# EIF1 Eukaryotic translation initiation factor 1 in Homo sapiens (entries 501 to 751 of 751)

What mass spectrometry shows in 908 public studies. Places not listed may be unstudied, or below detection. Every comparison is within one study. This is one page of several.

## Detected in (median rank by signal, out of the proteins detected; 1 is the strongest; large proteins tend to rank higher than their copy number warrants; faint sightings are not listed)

  GSC456 glioblastoma stem cells [#3100 of 7000 (1 study)]
  IGROV1 cells [#2600 of 5200 (1 study)]
  induced neurons [#3200 of 7600 (3 studies, 3000 to 4300)]
  OVSAHO cells [#2600 of 5000 (1 study)]
  bone marrow stromal stem cells [#2300 of 3700 (1 study)]
  rectal cancer [#2400 of 4000 (1 study)]
  Expi293F cells [#2200 of 3400 (1 study)]
  Mast97 cells [#3600 of 8700 (1 study)]
  LM2 cells [#3300 of 7400 (1 study)]
  A673 cells [#3100 of 6300 (1 study)]
  placental villi [#2200 of 3200 (1 study)]
  occipital cortex [#2400 of 3800 (1 study)]
  kidney tubular epithelial cells [#3700 of 9200 (1 study)]
  cardiac endothelial cells [#3600 of 8400 (1 study)]
  BT-549 cells [#3300 of 7000 (3 studies, 2600 to 4200)]
  adrenal gland [#2400 of 3600 (1 study)]
  NCI-H929 cells [#3600 of 8500 (1 study)]
  pancreatic stroma [#2900 of 5300 (1 study)]
  heart left ventricle [#3300 of 6800 (2 studies, 1400 to 5100)]
  CaOV3 cells [#2800 of 5000 (1 study)]
  CD8+ CAR-T cells [#3200 of 6400 (1 study)]
  RH36 cells [#2600 of 4300 (1 study)]
  HCCLM3 cells [#3100 of 5800 (1 study)]
  kidney endothelial cells [#3700 of 8500 (1 study)]
  Hep3B2.1-7 cells [#3300 of 6600 (1 study)]
  brain endothelial cells [#3700 of 8500 (1 study)]
  oral squamous cell carcinoma [#2700 of 4600 (1 study)]
  SNU-423 cells [#3300 of 6600 (1 study)]
  kidney tubulointerstitium [#3400 of 6800 (1 study)]
  lung endothelial cells [#3900 of 8500 (1 study)]
  N/TERT-1 keratinocytes [#3500 of 6900 (1 study)]
  blood outgrowth endothelial cells [#3900 of 8300 (1 study)]
  acute myeloid leukemia cells [#2800 of 4300 (1 study)]
  liver endothelial cells [#4000 of 8400 (1 study)]
  urinary bladder [#2900 of 4600 (1 study)]
  dentate gyrus [#3000 of 4900 (1 study)]
  CD4+ CAR-T cells [#3100 of 5100 (1 study)]
  Ishikawa cells [#3600 of 6800 (1 study)]
  ovarian carcinoma [#3000 of 4400 (1 study)]
  1BR3-hTERT cells [#3900 of 7400 (1 study)]
  craniopharyngioma [#3400 of 5300 (1 study)]
  MAST109 cells [#4400 of 8700 (1 study)]
  Ewing sarcoma xenograft tumors (Homo sapiens with Mus musculus) [#3500 of 5600 (1 study)]
  choroid plexus organoids [#3800 of 6300 (1 study)]
  KCNR cells [#4500 of 8700 (1 study)]
  testis [#3700 of 5700 (1 study)]
  iPSC-derived neural cells [#4600 of 8300 (1 study)]
  patient-derived tumoroids [#4100 of 6600 (1 study)]
  BT-20 cells [#4600 of 8100 (1 study)]
  iPSC-derived retinal pigment epithelium [#4500 of 7600 (1 study)]
  glioma stem cells [#4400 of 7000 (1 study)]
  MEG-01 cells [#4600 of 7400 (1 study)]
  urothelial cells [#4600 of 7500 (1 study)]
  mesangial cells [#4500 of 6800 (1 study)]
  urothelial cells (Homo sapiens with BK polyomavirus) [#4700 of 7500 (1 study)]
  endothelial colony forming cells [#5300 of 8300 (1 study)]
  prostate cancer organoids [#4900 of 7100 (1 study)]

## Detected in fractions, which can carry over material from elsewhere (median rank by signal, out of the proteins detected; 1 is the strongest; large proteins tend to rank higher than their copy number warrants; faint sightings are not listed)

  MDA-MB-231 cells, nucleus [#260 of 4600 (1 study)]
  MDS-L cells, nucleus [#190 of 2400 (1 study)]
  MDA-MB-231 cells, cytosol [#320 of 4200 (1 study)]
  SU-DHL-5 cells, chromatin [#350 of 3400 (1 study)]
  HD-MB03 cells, nucleus [#310 of 2200 (1 study)]
  HEK293 cells, nucleoplasm [#410 of 3700 (2 studies, 350 to 470)]
  naive pluripotent stem cells, chromatin [#550 of 5600 (1 study)]
  aorta, heparin cation exchange peak [#350 of 1900 (1 study)]
  iPSC-derived astrocytes, extracellular vesicles [#500 of 3600 (1 study)]
  neuroblastoma tumoroids, culture medium [#310 of 1200 (1 study)]
  U2OS cells, mitochondria-enriched membranes [#560 of 3900 (1 study)]
  THP-1 macrophages, culture medium [#320 of 1200 (1 study)]
  U2OS cells, microtubule-enriched residue [#490 of 2800 (1 study)]
  THP-1 cells, culture medium [#420 of 2000 (1 study)]
  HEK293F cells, sucrose cushion pellet [#430 of 2000 (1 study)]
  Kelly cells, plasma membrane [#560 of 3400 (1 study)]
  HepG2 cells, culture medium [#340 of 1100 (1 study)]
  iPSC-derived astrocytes, extracellular vesicles (Homo sapiens with JC polyomavirus) [#600 of 3600 (1 study)]
  BLaER1 cells, chromatin [#750 of 4800 (1 study)]
  PC-3 cells, membranes [#750 of 4600 (1 study)]
  MDA-MB-231 cells, membranes [#730 of 4300 (1 study)]
  HEK293F cells, cytosol [#630 of 2900 (1 study)]
  NB-EBC1 cells, plasma membrane [#840 of 5000 (1 study)]
  HEK293 cells, cytosol [#710 of 3500 (1 study)]
  fibroblasts, mitochondria-enriched membranes [#680 of 3100 (1 study)]
  pancreatic ductal adenocarcinoma cells, secretome [#700 of 3100 (1 study)]
  seminal plasma, extracellular vesicles [#610 of 2200 (1 study)]
  NGP cells, plasma membrane [#1100 of 5500 (1 study)]
  SK-N-BE(2)-C cells, plasma membrane [#1000 of 4900 (1 study)]
  MIA PaCa-2 cells, culture medium [#740 of 2500 (1 study)]
  neuroblastoma xenograft, plasma membrane [#960 of 4300 (1 study)]
  HEK293F cells, cytoplasm [#1100 of 5700 (1 study)]
  SW480 cells, culture medium [#1100 of 5100 (1 study)]
  SH-SY5Y cells, plasma membrane [#1000 of 4600 (1 study)]
  lung cancer cell lines, culture medium [#1000 of 4100 (1 study)]
  NBL-S cells, plasma membrane [#1200 of 4800 (1 study)]
  HEK293 cells, Sarkosyl-soluble fraction [#1000 of 3300 (1 study)]
  SK-N-AS cells, plasma membrane [#1200 of 4400 (1 study)]
  LS1034 cells, culture medium [#1500 of 5700 (1 study)]
  engineered vascular tissue, soluble extract [#2400 of 8100 (1 study)]

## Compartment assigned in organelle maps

  nucleus (UniProt gives cytoplasm) [U2OS cells, CFBE41o- cells]
  cytosol, including cytoskeleton [U251 cells]
  cytoplasm [HCT116 cells]
  proteasome [A549 cells]

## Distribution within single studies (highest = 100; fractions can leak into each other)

  haematopoietic and lymphoid cancer cell lines 100, skin cancer cell lines 66, esophagus cancer cell lines 65, stomach cancer cell lines 64, down to biliary tract cancer cell lines 30
  RS4;11 cells 100, THP-1 cells 87, OCI-AML5 cells 84, SD-1 cells 82, down to ME-1 cells 31
  COR-L24 cells 100, TT cells 64, KYSE-270 cells 46, SU.86.86 cells 34
  HUVEC 100, iPSC-derived endothelial cells 95, induced pluripotent stem cells 23
  PLC/PRF/5 cells 100, HuH-1 cells 79, HuH-6 cells 59, HepG2 cells 55, down to PH5CH hepatocytes 29
  SW1990 cells 100, HPAC cells 86, MIA PaCa-2 cells 65, Panc 10.05 cells 64, down to AsPC-1 cells 32
  PLC/PRF/5 cells 100, HuH-1 cells 79, Huh-6 cells 60, HepG2 cells 55, down to PH5CH-LTm cells 26
  PANC-1 cells 100, PANC-1 and stellate cell co-culture 92, pancreatic stellate cells 45
  SK-OV-3 cells 100, JHOC-5 cells 94, ES-2 cells 90, NIH:OVCAR-3 cells 85, down to KURAMOCHI cells 38
  fractions of neural stem cells: nucleus 100, cytosol 53, whole 42
  fractions of HEK293T cells: whole 100, microsomes 88, REEP5-positive ER membrane vesicles 51

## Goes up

  CR-1-31-B (10 nM, 36 h) vs DMSO — human A375 melanoma cells — 2.8× (n=4)
  CR-1-31-B (10 nM, 36 h) vs DMSO — BRAF-inhibitor-resistant human A375R melanoma cells selected with PLX4032 — 1.8× (n=4)
  LPS (24 h) vs untreated — differentiated polarized monolayers of human ARPE-19 cells — 1.3× (n=3)
  triple-negative breast tumor vs matched adjacent non-tumor tissue — surgically resected breast tissue from patients with triple-negative breast cancer — 1.6× (n=9)
  12 h after BCR stimulation vs before stimulation — primary chronic lymphocytic leukemia B cells from peripheral blood of patients, cultured ex vivo — 1.8× (n=6)
  24 h after BCR stimulation vs before stimulation — primary chronic lymphocytic leukemia B cells from peripheral blood of patients, cultured ex vivo — 1.8× (n=6)
  abasic-modified miR-34a vs negative control siRNA — human HEK293T cells — 2× (n=5)
  HNF4A DNA-binding domain deletion vs wild type, at day 16 — immature hepatocytes (day 16 of differentiation) derived from human embryonic stem cells — 1.5× (n=4)
  elesclomol with CuCl2 vs vehicle (DMSO) — human HT-1080 fibrosarcoma cells — 1.5× (n=3)
  day 7 vs day 0 of differentiation — human imBMEP-A immortalized bone marrow erythroid progenitor cells — 1.7× (n=8)
  lesional vs non-lesional skin of psoriasis patients — laser-microdissected inner epidermis (excluding stratum corneum) of human skin biopsies — 1.6× (n=8)
  lesional psoriasis skin vs healthy control skin — laser-microdissected inner epidermis (excluding stratum corneum) of human skin biopsies — 1.5× (n=8)
  iPSC-derived endothelial cells (day 21) vs undifferentiated iPSCs — human iPSC-derived endothelial cells vs human induced pluripotent stem cells — 3.2× (n=3)
  passage 0 vs day 17 of differentiation — human induced pluripotent stem cells differentiated into keratinocytes in culture — 2.5× (n=5)
  day 1 vs day 0 of doxycycline-induced NGN3 differentiation — human NGN3-inducible iPSC-derived neurons (NGN3m line) differentiated in culture — 1.5× (n=3)
  PUM2 siRNA vs non-targeting siRNA — human KGN granulosa tumor cells — 1.5× (n=3)
  lymphocyte-rich hepatocellular carcinoma vs adjacent normal tissue — formalin-fixed paraffin-embedded liver tissue from patients with hepatocellular carcinoma — 3× (n=13)
  M1 macrophages vs monocytes — monocyte-derived myeloid cells from healthy human blood donors vs monocytes from healthy human blood donors — 2.1× (n=3)
  M2 macrophages vs monocytes — monocyte-derived myeloid cells from healthy human blood donors vs monocytes from healthy human blood donors — 2.4× (n=3)
  stimulation (anti-CD3/CD28, IL-12, IL-18, 18 h) vs IL-2 only — IL-2 expanded human MAIT cells isolated from blood and cultured — 2.2× (n=4)
  FGF2 (24 h) vs control — human MCF-7 breast cancer cells — 1.8× (n=3)
  FGF4 (24 h) vs control — human MCF-7 breast cancer cells — 1.6× (n=3)
  extracellular ORF8 (48 h) vs mock — human monocyte-derived M1 macrophages (M-CSF differentiated, then LPS and IFN-γ for 2 days) — 1.6× (n=3)
  IGF1 supplementation vs none, day 5 of differentiation — primary human myotubes differentiated in culture from skeletal muscle myoblasts in serum-free medium — 2.2× (n=4)
  IGF1 supplementation vs none, day 10 of differentiation — primary human myotubes differentiated in culture from skeletal muscle myoblasts in serum-free medium — 1.8× (n=4)
  day 10 vs day 1 of differentiation, with IGF1 — primary human myotubes differentiated in culture from skeletal muscle myoblasts in serum-free medium — 1.6× (n=4)
  STAU1 knockdown vs control — human RD embryonal rhabdomyosarcoma cells — 1.7× (n=3)
  10-fold excess cysteine vs complete medium (24 h) — human SKBR3 cells — 1.7× (n=3)
  2 days after wounding vs 1 day after wounding — full-thickness skin biopsies from leg wounds of healthy older adults — 1.5× (n=14)
  7 days after wounding vs 1 day after wounding — full-thickness skin biopsies from leg wounds of healthy older adults — 1.6× (n=14)
  prostratin vs untreated — human U1 promonocytic cells latently infected with HIV-1 — 1.5× (n=3)
  1 nM R1881 for 28 h vs DMSO — human VCaP prostate cancer cells after 2 days in hormone-deprived medium — 1.6× (n=3)

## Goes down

  6 Gy irradiation (48 h) vs untreated, in PBRM1 knockout cells — human 1BR3-hTERT immortalized fibroblasts — 1.5× (n=2)
  ARDS vs healthy control — sorted CD14++CD16- classical blood monocytes of adults — 2.3× (n=4)
  tazemetostat vs DMSO, wild-type HIV-1 infection — human CD4+ T cells infected in vitro with wild-type HIV-1 — 2× (n=6)
  TWS119 (7 µmol/L) vs DMSO — chronically stimulated human primary CD8+ T cells expanded in culture — 3.2× (n=3)
  day 25 vs day 0 of differentiation — human cerebral organoids derived from stem cells — 1.6× (n=4)
  doxycycline-induced EWSR1-FLI1 knockdown vs untreated — human CHLA-10 Ewing sarcoma cells with doxycycline-inducible EWSR1-FLI1 shRNA — 1.9× (n=3)
  cortical organoids (BrainPhys medium) vs undifferentiated iPSCs — 10-week cortical organoids differentiated from human induced pluripotent stem cells vs human induced pluripotent stem cells (UCLiOO017-A-1 line) — 2.1× (n=3)
  14 days of differentiation (PBS) vs undifferentiated — human neural stem cells differentiated in culture for 14 days vs human neural stem cells in culture — quantified only in undifferentiated (n=3)
  neoplastic parenchyma vs histologically healthy acinar parenchyma — microdissected parenchymal regions of pancreas from pancreatic ductal adenocarcinoma patients — 1.6× (n=9)
  TGFB1 (10 ng/mL, 48 h) vs untreated — human HCCLM3 hepatocellular carcinoma cells — 1.6× (n=3)
  20 µM berberine vs DMSO control — human HCT116 colon cancer cells — 2.1× (n=3, technical repeats)
  BI03058451 (1 µM, 24 h) vs DMSO — human HEK293 cells — 1.5× (n=3)
  cycloheximide (100 µg/ml, 24 h) vs DMSO — human HEK293 cells — 1.6× (n=3)
  CC-885 (1 µM, 24 h) vs DMSO — human HEK293 cells — 1.6× (n=3)
  hypoxia (1% O2, 1 week) vs normoxia (21% O2) — human HEK293 wild-type cells — 1.5× (n=3)
  HBO1 overexpression vs empty vector — human HEK293T cells — quantified only in vector control (n=3)
  chronic heat stress 39 °C for 4 days vs 37 °C, wild type — human HEK293T cells — 1.6× (n=3)
  DMAC1 knockout vs wild type — human HEK293T cells — 2.4× (n=3)
  NDUFAF4 knockout vs wild type — human HEK293T cells — 1.6× (n=3)
  NDUFB3 knockout vs wild type — human HEK293T cells — 1.6× (n=3)
  NDUFB10 knockout vs wild type — human HEK293T cells — 1.7× (n=3)
  14 days on 2D polystyrene vs day 0 — CD34-positive hematopoietic stem cells from mobilized peripheral blood of healthy donors, expanded in vitro — 2.3× (n=4)
  14 days on 3D PDMS scaffolds vs day 0 — CD34-positive hematopoietic stem cells from mobilized peripheral blood of healthy donors, expanded in vitro — 2.1× (n=4)
  10 µM tebufenpyrad vs DMSO, 24 h — differentiated human HepaRG liver cells — 1.7× (n=3)
  day 12 of HC3X differentiation vs day 0 undifferentiated — human induced pluripotent stem cells undergoing hepatogenic differentiation — 2.5× (n=4)
  miR-940 overexpression vs control pre-miR transfection — human HT-1080 fibrosarcoma cells — 2.3× (n=4)
  ionizing radiation-induced senescence vs proliferating cells — human hTERT RPE-1 retinal pigment epithelial cells — 2× (n=4)
  Zika virus infection vs mock, in empty-vector control cells — human Huh7.5 hepatoma cells transduced with lentivirus — 2× (n=4)
  induced hepatocytes vs iPSCs, both control — induced hepatocytes differentiated from human iPSCs in culture vs human induced pluripotent stem cells — quantified only in iPSC control (n=5)
  Ngn2-induced neurons (18 days) vs hiPSCs — human hiPSC-derived Ngn2-induced neurons vs human hiPSCs — 3.1× (n=2)
  ATG12 knockout vs wild type — day-12 induced neurons derived from human H9 embryonic stem cells — 1.3× (n=3)
  Torin vs untreated, in quintuple ER-phagy receptor knockout — day-12 induced neurons derived from human H9 embryonic stem cells — 1.3× (n=3)
  day 15 vs day 9 of differentiation — human iPSC-derived NGN2-induced glial-free excitatory neurons (igNeurons) differentiated from iPSCs — 5.1× (n=3)
  day 40 neurons vs undifferentiated iPSCs — human iPSC-derived NGN2-induced glial-free excitatory neurons (igNeurons) differentiated from iPSCs — 5.3× (n=3)
  day 14 of neuronal induction vs undifferentiated iPSCs — human iPSC-derived cells carrying doxycycline-inducible NGN2, cultured feeder-free — 2.8× (n=3)
  day 17 of differentiation vs day 0 — human induced pluripotent stem cells differentiated into keratinocytes in culture — 3.5× (n=5)
  day 7 of neuronal differentiation vs undifferentiated iPSCs — human KOLF2.1J iPSCs differentiated into neurons in culture — 1.9× (n=5)
  day 14 of neuronal differentiation vs undifferentiated iPSCs — human KOLF2.1J iPSCs differentiated into neurons in culture — 7× (n=5)
  day 21 of neuronal differentiation vs undifferentiated iPSCs — human KOLF2.1J iPSCs differentiated into neurons in culture — 4.7× (n=5)
  day 28 of neuronal differentiation vs undifferentiated iPSCs — human KOLF2.1J iPSCs differentiated into neurons in culture — 11× (n=5)
  day 7 of differentiation vs day 0 iPSCs — human Ff-I01 iPSCs differentiated into hepatocyte-like cells in 2D culture — 2.2× (n=3)
  day 9 of differentiation vs day 0 iPSCs — human Ff-I01 iPSCs differentiated into hepatocyte-like cells in 2D culture — 1.6× (n=3)
  day 11 of differentiation vs day 0 iPSCs — human Ff-I01 iPSCs differentiated into hepatocyte-like cells in 2D culture — 2× (n=3)
  day 13 of differentiation vs day 0 iPSCs — human Ff-I01 iPSCs differentiated into hepatocyte-like cells in 2D culture — 2.5× (n=3); this study has 2 more such comparisons
  differentiation day 2 (48 h) vs proliferating myoblasts (day -1) — immortalized human KM155C25 skeletal muscle satellite cells — 1.4× (n=3)
  differentiation day 3 (72 h) vs proliferating myoblasts (day -1) — immortalized human KM155C25 skeletal muscle satellite cells — 1.7× (n=3)
  differentiation day 4 (96 h) vs proliferating myoblasts (day -1) — immortalized human KM155C25 skeletal muscle satellite cells — 1.8× (n=3)
  compound T (48 h) vs DMSO — human LNCaP cells — 9.2× (n=3)
  day 15 of differentiation vs day 0, wild type — human LUHMES cells differentiated towards neurons in culture — 2.1× (n=3)
  co-culture with neural progenitor cells vs spheroids alone — human MCF-7 breast cancer cells FACS-sorted from 3D spheroids — 1.9× (n=4)
  3T3-L1A-derived extracellular vesicles (2 µg/ml, 48 h) vs untreated — human MCF-7 breast cancer cells — 2.6× (n=9)
  CD44 siRNA knockdown vs control — human MDA-MB-231 breast cancer cells — 1.4× (n=3)
  palbociclib (7 days) vs DMSO — serum-free culture medium of human MDA-MB-231 breast cancer cells — 1.3× (n=3)
  WEHI-092 (10 µM, 24 h) vs DMSO — human MiaPaCa-2 pancreatic cancer cells — 1.5× (n=5)
  dexamethasone plus spironolactone 10 µM vs solvent control — human MM1.S multiple myeloma cells — 1.6× (n=4)
  100 nM crenolanib vs DMSO control — human MOLM-14 acute myeloid leukemia cells — 2× (n=3)
  crenolanib plus HPI-1 combination vs DMSO control — human MOLM-14 acute myeloid leukemia cells — 1.5× (n=3)
  metformin vs no metformin, both with IFN-gamma — human monocyte-derived macrophages — 1.5× (n=8)
  RMC-7977 (168 h) vs DMSO — human PANC-1 pancreatic cancer cells — 1.5× (n=3)
  pancreatic ductal adenocarcinoma vs normal — formalin-fixed paraffin-embedded pancreas tissue from people — 1.5× (n=9)
  500 nM brequinar (7 days) vs DMSO — human PaTu-8902 pancreatic cancer cells — 1.6× (n=3)
  5 uM brequinar (7 days) vs DMSO — human PaTu-8902 pancreatic cancer cells — 1.5× (n=3)
  5 uM brequinar (24 h) vs DMSO — human PaTu-8988T pancreatic cancer cells — 1.4× (n=3)
  compound T (48 h) vs DMSO — human PC3 cells — 1.8× (n=3)
  day 3 vs day 0 of neuronal induction, 2D culture — human ReNcell neural stem cells differentiated into neurons — 1.9× (n=2)
  day 8 vs day 0 of neuronal induction, 2D culture — human ReNcell neural stem cells differentiated into neurons — 2.5× (n=2)
  day 18 vs day 0 of neuronal induction, 2D culture — human ReNcell neural stem cells differentiated into neurons — 2.1× (n=2)
  10 µM TCBPS vs DMSO (8 days) — in vitro differentiated human SGBS adipocytes — 1.6× (n=4)
  DOT1L inhibitor plus EZH2 inhibitor vs DMSO — human SU-DHL-6 diffuse large B cell lymphoma cells — 1.7× (n=4)
  MZ1-resistant vs parental — human SUM159 breast cancer cells — 1.6× (n=4)
  acidic pH 6.4 vs pH 7.4, both in hypoxia — human SW1222 colorectal cancer cells — 1.8× (n=3)
  chronic vs acute stimulation at day 8 — in vitro stimulated primary human T cells — 1.8× (n=3)
  DON plus prostratin vs untreated — human U1 promonocytic cells latently infected with HIV-1 — 1.4× (n=3)

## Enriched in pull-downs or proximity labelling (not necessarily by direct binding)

  Nsp1 pull-down vs control pull-down — affinity purifications from human cells expressing SARS-CoV-2 Nsp1 — 130× (n=3)
  PHB2-BirA*-Flag pull-down vs BirA*-Flag alone — streptavidin pull-downs from human cultured cells expressing BirA*-Flag fusions — 2.9× (n=3)
  PARP10 pull-down vs control pull-down — His-PARP10 pull-downs from human HCT116 cell lysate — 2× (n=4)
  APEX2-HspB2 with equimolar HspB3 vs APEX2-NLS control — streptavidin pull-downs of biotinylated proteins from human HEK293T cells — 2.4× (n=2)
  anti-DCAF1 pull-down vs IgG pull-down, VPR08 (300)-treated cells — immunoprecipitates from human JJN3 myeloma cells — quantified only in DCAF1 VPR08 300 (n=3)
  TLR7 probe vs IgG control — streptavidin pull-downs of cell-surface proximity-labelled human MEL562 melanoma cells — quantified only in TLR7 probe (n=3)

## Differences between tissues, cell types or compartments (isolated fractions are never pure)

  heparin cation exchange peak vs protein extract — guanidine-HCl extracts of thoracic aortic aneurysm tissue from patients — 47× higher (n=4)
  nuclear fraction vs cytoplasmic fraction — Homo sapiens HEK293F cells — 5.9× lower (n=4)
  HepG2 cells vs PH5CH hepatocytes — Homo sapiens — 1.7× higher (n=3)
  Huh-7 Lunet hepatoma cells vs HEK293 cells — Homo sapiens — 3.1× lower (n=4)
  HUVECs vs iPSCs — Homo sapiens — 3.1× higher (n=3)
  KURAMOCHI vs OVSAHO cells — Homo sapiens — 1.9× lower (n=6)
  KURAMOCHI vs NIHOVCAR3 cells — Homo sapiens — 2.2× lower (n=6)
  KURAMOCHI vs CAOV3 cells — Homo sapiens — 1.9× lower (n=6)
  low-density vs normal-density neutrophils, both after surgery — Homo sapiens — 14× higher (n=4)
  nucleus vs whole cell input — human neural stem cells — 2.3× higher (n=4)
  nucleus vs cytosol — human neural stem cells — 1.9× higher (n=4)
  ductal organoids vs exocrine tissue — Homo sapiens — 2.9× lower (n=2)
  RKO cells vs iPSCs — Homo sapiens — 1.5× higher (n=3)

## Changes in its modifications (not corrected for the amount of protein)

  K109 acetylation (P41567): HDAC3 knockout with catalytically inactive HDAC3 vs wild type — human HAP1 cells — 1.9× lower (n=3)
  K56 acetylation (P41567): HDAC3 knockout with catalytically inactive HDAC3 vs wild type — human HAP1 cells — 1.5× lower (n=3)
  K91 ubiquitination (GlyGly-lysine) (P41567): TRAF7 knockdown vs GFP shRNA control — human meningeal cells derived from primary cells, cultured in vitro — 5.3× higher (n=3)
  S2 phosphorylation (P41567): 10% serum (10 min) vs untreated — human DLD-1 cells — 1.5× lower (n=4)
  S2 phosphorylation (P41567): monkeypox virus infection (24 h) vs mock — human foreskin fibroblast HFF-1 cells — quantified only in MPXV 24 h (n=5)
  S2 phosphorylation (P41567): cisplatin for 24 h vs untreated, V5 control cells — human OVCAR5 ovarian cancer cells — 2.2× lower (n=4)
  S2 phosphorylation (P41567): kinase-dead DYRK1A(K188R)-SFB vs wild-type DYRK1A-SFB overexpression — human RPE-1 retinal pigment epithelial cells — quantified only in DYRK1A K188R overexpression (n=4)
  S9 phosphorylation (P41567): FGF7 (8 min) vs untreated — human BT20 breast cancer cells — 5.4× higher (n=2)
  S9 phosphorylation (P41567): Salmonella infection (30 min) vs uninfected — human HCT116 cells — 4.3× higher (n=3)
  S9 phosphorylation (P41567): Salmonella infection (2 h) vs uninfected — human HCT116 cells — 2.8× higher (n=3)
  S9 phosphorylation (P41567): 18 nM carfilzomib (24 h) vs DMSO — human MM.1S multiple myeloma cells — 14× higher (n=3)
  S9 phosphorylation (P41567): cisplatin for 24 h vs untreated, V5-CT45 cells — human OVCAR5 ovarian cancer cells — quantified only in CT45 untreated (n=4)
  S9 phosphorylation (P41567): TNF (15 min) vs untreated — human U937 cells (control clones) — 4.8× higher (n=7)
  T43 phosphorylation (P41567): 30 min anti-IgM stimulation vs unstimulated, both with DMSO solvent — human BL-2 Burkitt lymphoma cells — 1.8× higher (n=2)
  Y30 phosphorylation (P41567): 30 min anti-IgM stimulation vs unstimulated, both with DMSO solvent — human BL-2 Burkitt lymphoma cells — 2.1× higher (n=2)